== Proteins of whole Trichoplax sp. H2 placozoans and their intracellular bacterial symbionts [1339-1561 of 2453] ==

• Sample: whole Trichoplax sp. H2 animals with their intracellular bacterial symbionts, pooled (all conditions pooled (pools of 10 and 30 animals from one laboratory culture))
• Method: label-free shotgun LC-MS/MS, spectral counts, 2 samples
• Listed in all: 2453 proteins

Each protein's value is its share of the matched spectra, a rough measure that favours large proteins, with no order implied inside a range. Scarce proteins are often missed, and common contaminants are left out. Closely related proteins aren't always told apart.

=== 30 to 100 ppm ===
• U6 snRNA-associated Sm-like protein LSm1 (LSM1)
• Proline dehydrogenase (TRIADDRAFT_1010)
• Glutathione S-transferase omega (TRIADDRAFT_16556)
• Protein XRP2 (TRIADDRAFT_18240)
• Aminopeptidase (TRIADDRAFT_18529)
• Peptidase M20 domain-containing protein 2 (TRIADDRAFT_18544)
• cysteine desulfurase (TRIADDRAFT_18881)
• Carboxylic ester hydrolase (TRIADDRAFT_1914)
• GTP cyclohydrolase 1 (TRIADDRAFT_19344)
• Transketolase-like pyrimidine-binding domain-containing protein (TRIADDRAFT_19360)
• Poly [ADP-ribose] polymerase (TRIADDRAFT_19562)
• Retinol dehydrogenase 13 (TRIADDRAFT_19714)
• 3-beta hydroxysteroid dehydrogenase/isomerase domain-containing protein (TRIADDRAFT_19972)
• Uncharacterized protein (TRIADDRAFT_20140)
• PSP proline-rich domain-containing protein (TRIADDRAFT_20192)
• Rho GDP-dissociation inhibitor 3 (TRIADDRAFT_20518)
• Uncharacterized protein (TRIADDRAFT_20628)
• 39S ribosomal protein L12, mitochondrial (TRIADDRAFT_20666)
• Calcium load-activated calcium channel (TRIADDRAFT_20690)
• Threonyl/alanyl tRNA synthetase SAD domain-containing protein (TRIADDRAFT_20746)
• Proteasome subunit beta (TRIADDRAFT_20878)
• Tubulin-specific chaperone D (TRIADDRAFT_21306)
• Adenylate kinase (TRIADDRAFT_21322)
• Tetratricopeptide repeat protein 30 (TRIADDRAFT_21433)
• Ceramide transfer protein (TRIADDRAFT_22163)
• Protein kinase domain-containing protein (TRIADDRAFT_22731)
• Uncharacterized protein (TRIADDRAFT_22811)
• Elongation factor Ts, mitochondrial (TRIADDRAFT_23029)
• Rab GDP dissociation inhibitor (TRIADDRAFT_23368)
• carnitine O-palmitoyltransferase (TRIADDRAFT_23733)
• Transmembrane 9 superfamily member (TRIADDRAFT_23833)
• CFA20 domain-containing protein (TRIADDRAFT_23937)
• b(0,+)-type amino acid transporter 1 (TRIADDRAFT_23991)
• Acylamino-acid-releasing enzyme (TRIADDRAFT_24080)
• Deoxyuridine 5'-triphosphate nucleotidohydrolase (TRIADDRAFT_24211)
• Uncharacterized protein (TRIADDRAFT_24254)
• Meiosis-specific nuclear structural protein 1 (TRIADDRAFT_24298)
• Succinate-semialdehyde dehydrogenase (TRIADDRAFT_24320)
• UMP-CMP kinase (TRIADDRAFT_24660)
• Haloacid dehalogenase-like hydrolase domain-containing protein 2 (TRIADDRAFT_24696)
• Cytochrome P450 (TRIADDRAFT_24953)
• Mitochondrial import inner membrane translocase subunit (TRIADDRAFT_24994)
• DnaJ homolog subfamily B member 13 (TRIADDRAFT_25148)
• Mitochondrial import inner membrane translocase subunit (TRIADDRAFT_25370)
• Threonylcarbamoyl-AMP synthase (TRIADDRAFT_25776)
• Uncharacterized protein (TRIADDRAFT_25995)
• WH2 domain-containing protein (TRIADDRAFT_26139)
• SAM-dependent MTase RsmB/NOP-type domain-containing protein (TRIADDRAFT_26585)
• Citramalyl-CoA lyase, mitochondrial (TRIADDRAFT_26921)
• Kinase (TRIADDRAFT_27232)
• PDZ domain-containing protein (TRIADDRAFT_27973)
• Dihydrolipoamide acetyltransferase component of pyruvate dehydrogenase complex (TRIADDRAFT_28052)
• MICOS complex subunit MIC60 (TRIADDRAFT_28229)
• L-type lectin-like domain-containing protein (TRIADDRAFT_28425)
• RRM domain-containing protein (TRIADDRAFT_28658)
• Actin-related protein 2/3 complex subunit 3 (TRIADDRAFT_28737)
• Transmembrane 9 superfamily member (TRIADDRAFT_29152)
• Actin-like protein 6A (TRIADDRAFT_29808)
• EF-hand domain-containing protein (TRIADDRAFT_30001)
• Dehydrogenase/reductase SDR family member 7 (TRIADDRAFT_30118)
• Stress-activated protein kinase JNK (TRIADDRAFT_30150)
• Copper transport protein ATOX1 (TRIADDRAFT_30441)
• Outer dynein arm-docking complex subunit 4 (TRIADDRAFT_30804)
• V-type proton ATPase subunit a (TRIADDRAFT_30908)
• FAD/NAD(P)-binding domain-containing protein (TRIADDRAFT_31061)
• AAA+ ATPase domain-containing protein (TRIADDRAFT_31113)
• DDHD domain-containing protein (TRIADDRAFT_31284)
• Uncharacterized protein (TRIADDRAFT_31297)
• Sidoreflexin (TRIADDRAFT_31298)
• Nitric oxide synthase (TRIADDRAFT_31504)
• adenylate cyclase (TRIADDRAFT_31746)
• 5'-nucleotidase (TRIADDRAFT_31844)
• Calx-beta domain-containing protein (TRIADDRAFT_32198)
• 5'-nucleotidase (TRIADDRAFT_32243)
• Uncharacterized protein (TRIADDRAFT_32445)
• Cytosol aminopeptidase (TRIADDRAFT_32578)
• protein-serine/threonine phosphatase (TRIADDRAFT_3271)
• Uncharacterized protein (TRIADDRAFT_33050)
• Cytochrome P450 (TRIADDRAFT_33160)
• C2 domain-containing protein (TRIADDRAFT_33811)
• Fatty acid synthase (TRIADDRAFT_34034)
• Acyl carrier protein (TRIADDRAFT_35520)
• Signal recognition particle 54 kDa protein (TRIADDRAFT_36767)
• Small ribosomal subunit protein uS14 (TRIADDRAFT_36841)
• Uncharacterized protein (TRIADDRAFT_36897)
• U5 small nuclear ribonucleoprotein 40 kDa protein (TRIADDRAFT_37206)
• GOLD domain-containing protein (TRIADDRAFT_38009)
• OBG-type G domain-containing protein (TRIADDRAFT_38057)
• Ribokinase (TRIADDRAFT_38171)
• Annexin (TRIADDRAFT_38333)
• EF-hand domain-containing protein 1 (TRIADDRAFT_38534)
• Uncharacterized protein (TRIADDRAFT_49632)
• Tropomodulin (TRIADDRAFT_49736)
• EF-hand domain-containing protein (TRIADDRAFT_49810)
• RRM domain-containing protein (TRIADDRAFT_49822)
• Retinol dehydrogenase 14 (TRIADDRAFT_49836)
• guanylate kinase (TRIADDRAFT_50000)
• Uncharacterized protein (TRIADDRAFT_50216)
• Serine/threonine-protein phosphatase 2A 55 kDa regulatory subunit B (TRIADDRAFT_50614)
• Dynein heavy chain 10, axonemal (TRIADDRAFT_50643)
• Septin (TRIADDRAFT_50746)
• Ribose-phosphate pyrophosphokinase N-terminal domain-containing protein (TRIADDRAFT_50794)
• Elongation factor G, mitochondrial (TRIADDRAFT_50837)
• WD repeat-containing protein 54 beta-propeller domain-containing protein (TRIADDRAFT_50926)
• Eukaryotic translation initiation factor 4C (TRIADDRAFT_50975)
• Oxaloacetate tautomerase FAHD1, mitochondrial (TRIADDRAFT_51068)
• 3-hydroxyacyl-CoA dehydrogenase type-2 (TRIADDRAFT_51183)
• Mitogen-activated protein kinase kinase kinase kinase (TRIADDRAFT_51772)
• Uncharacterized protein (TRIADDRAFT_52145)
• Melanotransferrin (TRIADDRAFT_52263)
• WD40 repeat-containing protein SMU1 (TRIADDRAFT_52324)
• STAT transcription factor protein interaction domain-containing protein (TRIADDRAFT_52438)
• Target of rapamycin complex 2 subunit MAPKAP1 (TRIADDRAFT_52453)
• Glutathione synthetase (TRIADDRAFT_52594)
• Ig-like domain-containing protein (TRIADDRAFT_52630)
• IST1 homolog (TRIADDRAFT_52631)
• Nucleoporin Nup133/Nup155-like C-terminal domain-containing protein (TRIADDRAFT_52740)
• Adenylate kinase 7 (TRIADDRAFT_52831)
• C2H2-type domain-containing protein (TRIADDRAFT_52848)
• Gasdermin pore forming domain-containing protein (TRIADDRAFT_52857)
• Lipid-binding serum glycoprotein N-terminal domain-containing protein (TRIADDRAFT_53032)
• Adenylate kinase (TRIADDRAFT_53152)
• 26S proteasome non-ATPase regulatory subunit 5 (TRIADDRAFT_53315)
• Mitotic checkpoint protein BUB3 (TRIADDRAFT_53336)
• ODAD1 central coiled coil region domain-containing protein (TRIADDRAFT_53420)
• Aminotransferase class I/classII large domain-containing protein (TRIADDRAFT_53438)
• Inosine/uridine-preferring nucleoside hydrolase domain-containing protein (TRIADDRAFT_53575)
• Histone H3 recognition and presentation By the Wdr5 module Of the Mll1 complex (TRIADDRAFT_53600)
• Coiled-coil domain-containing protein 12 (TRIADDRAFT_53602)
• L-dopachrome isomerase (TRIADDRAFT_53604)
• Uncharacterized protein (TRIADDRAFT_53666)
• Kinesin-like protein 6 (TRIADDRAFT_53800)
• UBX domain-containing protein 4 (TRIADDRAFT_53813)
• Alkaline phosphatase (TRIADDRAFT_54135)
• ADP-dependent glucokinase (TRIADDRAFT_54192)
• non-specific serine/threonine protein kinase (TRIADDRAFT_54394)
• RAVE complex protein Rav1 C-terminal domain-containing protein (TRIADDRAFT_54433)
• Metallo-beta-lactamase domain-containing protein (TRIADDRAFT_54858)
• Integrin beta (TRIADDRAFT_54882)
• WH1 domain-containing protein (TRIADDRAFT_54962)
• Phosphotyrosine protein phosphatase I domain-containing protein (TRIADDRAFT_55145)
• Cytochrome P450 (TRIADDRAFT_55167)
• Arf-GAP domain-containing protein (TRIADDRAFT_55214)
• 2-phosphoxylose phosphatase 1 (TRIADDRAFT_55604)
• hydroxymethylbilane synthase (TRIADDRAFT_56012)
• Uncharacterized protein (TRIADDRAFT_56068)
• Dynein axonemal light chain 1 (TRIADDRAFT_56121)
• Presequence translocated-associated motor subunit PAM17, mitochondrial (TRIADDRAFT_56126)
• Telomeric repeat-binding factor 2-interacting protein 1 (TRIADDRAFT_56129)
• RIB43A-like with coiled-coils protein 2 (TRIADDRAFT_56369)
• TraB domain-containing protein (TRIADDRAFT_56379)
• THO complex subunit 2 (TRIADDRAFT_56575)
• Centrosomal protein of 57 kDa (TRIADDRAFT_56621)
• Uncharacterized protein (TRIADDRAFT_56747)
• Steroid dehydrogenase (TRIADDRAFT_56757)
• non-specific serine/threonine protein kinase (TRIADDRAFT_56817)
• Cytochrome b5 heme-binding domain-containing protein (TRIADDRAFT_56832)
• C2 DOCK-type domain-containing protein (TRIADDRAFT_56921)
• Glutathione S-transferase 3, mitochondrial (TRIADDRAFT_56988)
• ATP-dependent RNA helicase (TRIADDRAFT_56998)
• NIPSNAP domain-containing protein (TRIADDRAFT_5705)
• EDR1/CTR1/ARMC3-like peptidase-like domain-containing protein (TRIADDRAFT_57401)
• Nidogen-1 (TRIADDRAFT_57765)
• Uncharacterized protein (TRIADDRAFT_57860)
• Survival of motor neuron-related-splicing factor 30 (TRIADDRAFT_5809)
• Calponin-homology (CH) domain-containing protein (TRIADDRAFT_58131)
• Transposase Tc1-like domain-containing protein (TRIADDRAFT_58191)
• HotDog ACOT-type domain-containing protein (TRIADDRAFT_58304)
• HMG box domain-containing protein (TRIADDRAFT_58452)
• thiopurine S-methyltransferase (TRIADDRAFT_58746)
• I/LWEQ domain-containing protein (TRIADDRAFT_59009)
• Phosphatidylinositol transfer protein N-terminal domain-containing protein (TRIADDRAFT_59214)
• Glycolipid transfer protein domain-containing protein (TRIADDRAFT_59251)
• FCH domain-containing protein (TRIADDRAFT_59405)
• Fimbrin (TRIADDRAFT_59481)
• Death domain-containing protein (TRIADDRAFT_59586)
• VWFA domain-containing protein (TRIADDRAFT_59612)
• Rieske domain-containing protein (TRIADDRAFT_59728)
• Small ribosomal subunit protein uS5m (TRIADDRAFT_59764)
• Activator of Hsp90 ATPase AHSA1-like N-terminal domain-containing protein (TRIADDRAFT_59786)
• HMG box domain-containing protein (TRIADDRAFT_59858)
• Fibrinogen C-terminal domain-containing protein (TRIADDRAFT_59881)
• RRM domain-containing protein (TRIADDRAFT_60275)
• AB hydrolase-1 domain-containing protein (TRIADDRAFT_60698)
• Uncharacterized protein (TRIADDRAFT_60738)
• Cilia- and flagella-associated protein 43 (TRIADDRAFT_60769)
• Fas apoptotic inhibitory molecule 1 (TRIADDRAFT_60855)
• Retinoblastoma-binding protein 4 (TRIADDRAFT_60968)
• hydroxymethylglutaryl-CoA lyase (TRIADDRAFT_61193)
• Gephyrin (TRIADDRAFT_61235)
• fumarate hydratase (TRIADDRAFT_61292)
• Thioredoxin domain-containing protein 17 (TRIADDRAFT_61314)
• RAD51 interacting motif domain-containing protein (TRIADDRAFT_61403)
• Methionine aminopeptidase 2 (TRIADDRAFT_61709)
• Ectonucleoside triphosphate diphosphohydrolase 5 (TRIADDRAFT_61888)
• Uncharacterized protein (TRIADDRAFT_62081)
• Kinesin motor domain-containing protein (TRIADDRAFT_62201)
• C2 domain-containing protein (TRIADDRAFT_62253)
• IkappaB kinase (TRIADDRAFT_62259)
• TIR domain-containing protein (TRIADDRAFT_62327)
• Uncharacterized protein (TRIADDRAFT_63161)
• Acyltransferase (TRIADDRAFT_63184)
• Tetraspanin (TRIADDRAFT_63235)
• Endothelin-converting enzyme 1 (TRIADDRAFT_63323)
• Thioredoxin domain-containing protein (TRIADDRAFT_63562)
• HTH cro/C1-type domain-containing protein (TRIADDRAFT_63634)
• Coiled-coil domain-containing protein 93 (TRIADDRAFT_63788)
• DSBA-like thioredoxin domain-containing protein (TRIADDRAFT_63921)
• Expressed protein (TRIADDRAFT_64012)
• Tetratricopeptide SHNi-TPR domain-containing protein (TRIADDRAFT_64051)
• Histone deacetylase domain-containing protein (TRIADDRAFT_64072)
• Uncharacterized protein (TRIADDRAFT_64094)
• RRM domain-containing protein (TRIADDRAFT_64128)
• Expressed protein (TRIADDRAFT_64204)
• FFD box profile domain-containing protein (TRIADDRAFT_64222)
• Probable methylthioribulose-1-phosphate dehydratase (TRIADDRAFT_64275)
• Carboxypeptidase (TRIADDRAFT_64355)
• Syntaxin 1.4 (TRIADDRAFT_66402)
• GOLD domain-containing protein (TRIADDRAFT_6732)
• RRM domain-containing protein (TRIADDRAFT_689)
• H/ACA ribonucleoprotein complex subunit 2 (TRIADDRAFT_7686)
• peptidylprolyl isomerase (TRIADDRAFT_8123)
• RRM domain-containing protein (TRIADDRAFT_9217)